**ITSN1 (Uncharacterized protein) in Gallus gallus [A0A1D5P467]**

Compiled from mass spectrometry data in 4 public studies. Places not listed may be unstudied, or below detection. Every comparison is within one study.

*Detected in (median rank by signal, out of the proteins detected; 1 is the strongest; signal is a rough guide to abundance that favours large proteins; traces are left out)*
brain: no. 2000 of 6300 (1 study)
bursa of Fabricius (Gallus gallus with Reticuloendotheliosis virus): no. 2300 of 5600 (1 study)
midbrain: no. 3600 of 5800 (1 study)
chondrogenic micromass culture: no. 3700 of 5900 (1 study)

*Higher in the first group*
chondrogenic micromass cultures from chicken embryonic limb bud chondroprogenitor cells; day 15 vs day 1 of chondrogenic culture: 2.2× (n=3)
chondrogenic micromass cultures from chicken embryonic limb bud chondroprogenitor cells; day 6 vs day 1 of chondrogenic culture: 1.7× (n=3)